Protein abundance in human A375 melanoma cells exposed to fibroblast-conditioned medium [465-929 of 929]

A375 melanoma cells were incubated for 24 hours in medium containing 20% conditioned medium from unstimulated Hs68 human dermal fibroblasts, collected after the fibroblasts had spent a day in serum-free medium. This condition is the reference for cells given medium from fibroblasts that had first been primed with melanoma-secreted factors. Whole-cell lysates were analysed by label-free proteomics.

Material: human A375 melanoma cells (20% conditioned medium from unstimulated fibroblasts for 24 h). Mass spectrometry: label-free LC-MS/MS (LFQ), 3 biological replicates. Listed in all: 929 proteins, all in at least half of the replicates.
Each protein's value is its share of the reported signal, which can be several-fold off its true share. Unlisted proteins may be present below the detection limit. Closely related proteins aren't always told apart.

rank	gene	amount (ppm)	seen in
465	PSMD3	300	3/3
466	OGDH	300	3/3
467	MCTS1	290	3/3
468	USP11	290	3/3
469	IQGAP1	290	3/3
470	TRAF1	290	3/3
471	CPNE3	290	3/3
472	SF3B3	290	3/3
473	SRP9	290	2/3
474	RBMX/RBMXL1/RBMXL2	290	3/3
475	COPE	290	3/3
476	H4C1	290	3/3
477	MTPN	280	3/3
478	GLOD4	280	3/3
479	PMPCA	280	3/3
480	CDK1	280	3/3
481	IPO4	280	3/3
482	ADSL	280	3/3
483	PLAA	280	3/3
484	IDH2	280	3/3
485	SPARC	280	3/3
486	PSMC4	280	3/3
487	PCNP	280	3/3
488	PGM3	280	2/3
489	ECHS1	270	3/3
490	POLR2H	270	3/3
491	LRRC59	270	3/3
492	ADSS2	270	3/3
493	DDX39B	270	3/3
494	SERPINB6	270	3/3
495	AP1G1	270	3/3
496	PGM2	270	3/3
497	ALDH9A1	270	3/3
498	PSMD6	270	3/3
499	ERP29	270	3/3
500	IDH3A	270	3/3
501	NSFL1C	270	3/3
502	WARS1	270	3/3
503	DNM2	270	3/3
504	HNRNPDL	270	3/3
505	RECQL	260	3/3
506	ZNF207	260	3/3
507	PSMC6	260	3/3
508	APEX1	260	3/3
509	H1-5	260	3/3
510	CPOX	260	3/3
511	GFPT1	260	3/3
512	MYH16	260	3/3
513	CBR3	260	3/3
514	DDB1	260	3/3
515	EIF3M	260	3/3
516	CTSC	260	3/3
517	SLC25A5	260	3/3
518	ACSL3	260	3/3
519	TRMT1	260	3/3
520	SARS1	250	3/3
521	ATP6V1A	250	3/3
522	ARPC1B	250	3/3
523	HSPBP1	250	3/3
524	ACY1	250	3/3
525	HADH	250	3/3
526	COPB2	250	3/3
527	EIF5B	250	3/3
528	SRP68	250	3/3
529	SSR4	250	3/3
530	SYNE1	250	3/3
531	PPID	250	3/3
532	CHD4	240	3/3
533	HNRNPC/HNRNPCL4/HNRNPCL1/…	240	3/3
534	FIS1	240	3/3
535	ARPC4	240	2/3
536	ALDOC	240	3/3
537	HADHB	240	2/3
538	PPA2	240	3/3
539	ECPAS	240	3/3
540	NAA15/NAA16	240	3/3
541	ABCE1	240	3/3
542	SCCPDH	240	3/3
543	UBAP2L	240	3/3
544	COPB1	240	3/3
545	TPR	240	3/3
546	VARS1	240	3/3
547	BZW2	240	3/3
548	STK24/STK26	240	3/3
549	SEPTIN9	240	3/3
550	CYB5R3	240	3/3
551	DIAPH1	230	3/3
552	RPS5	230	3/3
553	CORO1C	230	3/3
554	DDX6	230	3/3
555	LARP1/LARP1B	230	3/3
556	DDX46	230	3/3
557	IDH1	230	3/3
558	ARPC2	230	3/3
559	ACP3	230	3/3
560	CTSB	230	2/3
561	SYNCRIP	230	2/3
562	DENR	230	3/3
563	ADRM1	230	3/3
564	SF3B2	230	3/3
565	SF3A1	230	3/3
566	UBXN1	230	3/3
567	NIT2	230	3/3
568	DBN1	230	3/3
569	SLC4A7	220	3/3
570	CAPNS1/CAPNS2	220	3/3
571	DUT	220	3/3
572	HLA-DRA/HLA-DQA2	220	3/3
573	NPEPPS	220	3/3
574	SOD3	220	3/3
575	UFM1	220	2/3
576	LUC7L/FMC1/LUC7L2	210	3/3
577	UCHL5	210	3/3
578	SNRPF	210	2/3
579	VAT1	210	3/3
580	SCP2	210	3/3
581	ARPC3	210	3/3
582	EIF4E/EIF4E1B	210	3/3
583	CTTN	210	3/3
584	ERLIN1/ERLIN2	210	3/3
585	SLC3A2	200	3/3
586	SF3A3	200	3/3
587	MACROD1	200	3/3
588	RTRAF	200	3/3
589	ABCF2	200	3/3
590	ACADM	200	3/3
591	CCAR2	200	3/3
592	ALYREF	200	3/3
593	MCM6	200	3/3
594	CSDE1	200	3/3
595	PEA15	190	3/3
596	MCM2	190	3/3
597	BUB3	190	3/3
598	RANBP2/RGPD1/RGPD2/…	190	3/3
599	DARS2	190	3/3
600	IPO9	190	3/3
601	NASP	190	3/3
602	SCRN1	190	2/3
603	EIF3J	190	2/3
604	TOP1	190	3/3
605	SSRP1	190	3/3
606	LMNB1	190	3/3
607	MCM3	190	3/3
608	USP14	180	3/3
609	PSME3	180	3/3
610	FEN1	180	3/3
611	IGF2BP3	180	3/3
612	TM9SF3	180	3/3
613	HSD17B4	180	3/3
614	EIF3L	180	3/3
615	DDOST	180	3/3
616	EEF1B2	180	3/3
617	PSMD11	180	3/3
618	GLG1	180	3/3
619	CDC5L	180	3/3
620	DLAT	180	3/3
621	KYNU	180	3/3
622	COX4I1	180	3/3
623	EIF4G2	170	3/3
624	ARHGEF1	170	3/3
625	MOGS	170	3/3
626	PSMD12	170	3/3
627	FKBP3	170	3/3
628	MSH2	170	3/3
629	SNRPA1	170	3/3
630	OAT	170	3/3
631	UBA3	170	3/3
632	KIF5B/KIF5C/KIF5A	170	3/3
633	NPM3	170	3/3
634	ZYX	160	3/3
635	COTL1	160	3/3
636	KTN1	160	3/3
637	CPSF7	160	3/3
638	UPF1	160	3/3
639	ACTN1	160	3/3
640	SRP54	160	3/3
641	RER1	160	3/3
642	GSTK1	160	3/3
643	IFI16	160	3/3
644	NSUN2	160	3/3
645	P3H1	160	3/3
646	ATP5ME	160	3/3
647	PDLIM4	160	3/3
648	OXCT1	160	3/3
649	NAPA	160	3/3
650	CRTAP	160	3/3
651	EIF2S3/EIF2S3B	160	3/3
652	EIF3H	160	3/3
653	SARNP	160	3/3
654	EML2	150	3/3
655	RTCB	150	3/3
656	MCM4	150	3/3
657	TGM2	150	3/3
658	AKAP12	150	3/3
659	ABCF1	150	3/3
660	AP3B1	150	3/3
661	UGDH	150	3/3
662	SFPQ	150	2/3
663	MCCC2	150	3/3
664	MCM7	150	3/3
665	JPT2	150	3/3
666	MYDGF	150	3/3
667	GYS1	150	3/3
668	STAT1	140	3/3
669	DHX30	140	3/3
670	DBNL	140	3/3
671	FTSJ3	140	3/3
672	PTPN11	140	3/3
673	SNX1	140	3/3
674	SRPRA	140	3/3
675	TSNAX	140	3/3
676	NUP85	140	3/3
677	CTNNA1	140	3/3
678	SEC24C	140	3/3
679	NAA10/NAA11	140	3/3
680	TUBG2/TUBG1	140	3/3
681	HIBADH	140	3/3
682	UBR4	140	3/3
683	MMS19	140	3/3
684	LAMP2	140	3/3
685	ADH5	140	2/3
686	HNRNPA0	140	3/3
687	MELTF	140	3/3
688	TARDBP	140	3/3
689	PITPNC1	130	3/3
690	CYB5B	130	3/3
691	PRKAR2A	130	3/3
692	RBM39	130	3/3
693	CRK	130	3/3
694	SUPT16H	130	3/3
695	GMFB	130	3/3
696	RO60	130	2/3
697	SF3B6	130	3/3
698	PPP5C	130	3/3
699	MAP1B	130	3/3
700	PLS3/LCP1	130	3/3
701	ACO2	130	3/3
702	AP2B1/AP1B1	130	3/3
703	UMPS	130	3/3
704	PSMB4	130	3/3
705	TIPRL	130	3/3
706	ACO1	130	3/3
707	CALD1	130	3/3
708	SERPINA3	130	3/3
709	SEC31A	130	3/3
710	GAA	130	3/3
711	SMARCC1/SMARCC2	130	3/3
712	BYSL	130	3/3
713	ASNS	130	3/3
714	SUCLA2	120	3/3
715	CYFIP1	120	3/3
716	DDX19A/DDX25/DDX19B	120	3/3
717	TPP2	120	3/3
718	ERAP1	120	3/3
719	IL13RA2	120	3/3
720	MYH10	120	3/3
721	SMARCA4	120	3/3
722	SHMT1	120	3/3
723	VDAC1	120	3/3
724	OGFR	120	3/3
725	COASY	120	3/3
726	PPP1R14B/LIMK2	120	2/3
727	ACOT9	120	3/3
728	SMS	120	2/3
729	LRPAP1	120	2/3
730	SEC23B	120	2/3
731	ENOPH1	120	3/3
732	ASPH	110	2/3
733	MRE11	110	3/3
734	VPS45	110	3/3
735	NTMT1	110	3/3
736	IDH3B	110	2/3
737	PPP1R12A	110	3/3
738	MEMO1	110	3/3
739	MAP1S	110	3/3
740	DNAJC3	110	3/3
741	ATP2B4	110	3/3
742	MRI1	110	3/3
743	EIF2AK2	110	3/3
744	CPPED1	110	3/3
745	NUP93	110	3/3
746	MRPS23	110	3/3
747	PRPF31	110	3/3
748	GATD3	110	3/3
749	PSMC1	110	3/3
750	DNAJB11	110	3/3
751	ADPRS	110	3/3
752	UAP1	110	3/3
753	UBE2K	110	2/3
754	MSH6	110	3/3
755	GOT1	110	2/3
756	PC	110	3/3
757	MPDU1	110	3/3
758	ENAH	110	3/3
759	WDR77	100	3/3
760	GTF2I	100	3/3
761	SEC23IP	100	3/3
762	MRPS34	100	3/3
763	DRG1	100	3/3
764	DLST	100	2/3
765	PCMT1	100	3/3
766	ACTR2	100	2/3
767	TNPO1	100	3/3
768	CAST	100	3/3
769	GPX1	99	3/3
770	TTI1	99	3/3
771	IDH3G	98	3/3
772	THUMPD1	98	3/3
773	IRF2BPL	98	3/3
774	FAHD1	97	3/3
775	GSR	97	2/3
776	VCL	97	3/3
777	RTCA	96	3/3
778	EFL1	95	3/3
779	PTRH2	94	3/3
780	RMDN1	93	3/3
781	LSM4	93	3/3
782	DTD1	93	3/3
783	SLC5A3	92	3/3
784	SGTA	92	3/3
785	MLEC	92	3/3
786	GALNT2/GALNT4	91	3/3
787	PPOX	90	3/3
788	C8orf82	89	3/3
789	GNE	89	3/3
790	CD109	89	3/3
791	DDX21	89	3/3
792	ANXA6	87	3/3
793	EPB41L2	87	3/3
794	UBA6	87	3/3
795	PRPF4	86	3/3
796	IPO7	86	2/3
797	CSRP1	85	3/3
798	HDHD2	84	3/3
799	MRPL47	83	3/3
800	TBCD	83	3/3
801	DPP3	83	3/3
802	POFUT1	82	2/3
803	VPS26A	82	3/3
804	BAX	82	3/3
805	S100A16	82	2/3
806	CTSD	81	2/3
807	LACTB2	81	3/3
808	FLII	81	3/3
809	SPRYD4	80	2/3
810	HIBCH	80	3/3
811	PRPF3	79	3/3
812	DYNC1LI1	79	3/3
813	GCDH	78	3/3
814	LPCAT1	77	3/3
815	HMOX2	77	3/3
816	CHORDC1	77	2/3
817	SEC24B	77	3/3
818	DUSP23	77	3/3
819	DIS3	77	2/3
820	ADAR	77	3/3
821	RPA1	76	3/3
822	XPO5	75	3/3
823	CEP170	74	3/3
824	TTLL12	74	3/3
825	LGALS3BP	73	2/3
826	SLC1A5	73	2/3
827	TNPO3	73	3/3
828	ZC3H15	72	3/3
829	TRMT10C	71	2/3
830	SEC24A	71	3/3
831	TBL1XR1/TBL1X	70	3/3
832	RRBP1	70	2/3
833	GFUS	69	2/3
834	ARHGAP1	69	3/3
835	PGRMC2	68	2/3
836	MARS1	68	2/3
837	MAGOHB	68	3/3
838	ZC3HC1	68	3/3
839	NPLOC4	68	3/3
840	EIF4G3	67	3/3
841	HDAC1	67	2/3
842	ABR/BCR	67	3/3
843	ATXN10	66	3/3
844	NAA50	66	3/3
845	QRICH1	65	3/3
846	NT5C2	65	3/3
847	BRIX1	65	2/3
848	VPS35	65	3/3
849	NSF	64	3/3
850	SCARB2	64	3/3
851	MRPL53	64	3/3
852	TSR1	63	2/3
853	OLA1	63	2/3
854	PEF1	61	3/3
855	MCM5	61	3/3
856	PIGT	60	3/3
857	CAMK2B/CAMK2A/CAMK2D	59	3/3
858	INPP5F	59	2/3
859	ATAD3C/ATAD3A/ATAD3B	58	3/3
860	SLC25A11	58	2/3
861	ERO1B	58	3/3
862	PEX14	57	3/3
863	EHD1/EHD3/EHD4	56	3/3
864	DDX42	55	3/3
865	RANGAP1	54	3/3
866	PSMD5	54	2/3
867	MRPL38	53	2/3
868	ITPRID2	52	3/3
869	IGF2BP1	52	2/3
870	GSTM1/GSTM4/GSTM2/…	51	2/3
871	MRPS6	50	2/3
872	GAP43	49	3/3
873	TSG101	49	3/3
874	EFHD2/EFHD1	48	2/3
875	PTPN1	48	3/3
876	PRPSAP2	48	3/3
877	USP9X/USP9Y	48	3/3
878	CDK5RAP3	47	3/3
879	SRRM1	46	2/3
880	POGLUT3	45	3/3
881	SCFD1	45	2/3
882	MBOAT7	44	2/3
883	CYC1	44	3/3
884	POLR2B	44	3/3
885	MRPS27	44	2/3
886	BRCC3	43	3/3
887	LETM1	41	2/3
888	PNPO	41	2/3
889	RPS6KA3/RPS6KA1/RPS6KA2/…	41	3/3
890	CSTF2/CSTF2T	40	3/3
891	ZC3H4	39	2/3
892	C11orf68	39	3/3
893	PRPF6	39	3/3
894	SRRM2	38	3/3
895	ACAD9	37	3/3
896	PPT1	36	3/3
897	PPFIBP1	36	3/3
898	SPAG9/MAPK8IP3	35	3/3
899	HSPA14	35	3/3
900	XRN2	34	3/3
901	AKT3	34	2/3
902	EDC4	32	2/3
903	WASF2/WASF3	32	3/3
904	PDE1C/PDE1A/PDE1B	31	3/3
905	DNAAF5	29	3/3
906	ATM	29	3/3
907	FNTA	28	2/3
908	RSL1D1	27	2/3
909	MRPL37	26	2/3
910	EMC1	26	3/3
911	NSUN5	26	3/3
912	NOP58	25	3/3
913	MOV10	25	2/3
914	PDS5A	24	2/3
915	NCBP1	24	2/3
916	AFG3L2/ANK2	23	2/3
917	UQCRC1	23	2/3
918	ZCCHC3	22	3/3
919	NUP188	22	3/3
920	SETD3	21	2/3
921	PRPF40A	21	3/3
922	ESYT2	18	2/3
923	DOCK7	17	3/3
924	RUSF1	17	2/3
925	BOD1L1	15	3/3
926	NRDC	15	2/3
927	WASHC5	12	2/3
928	PPP1R7	10	2/3
929	MYO9B	7.3	2/3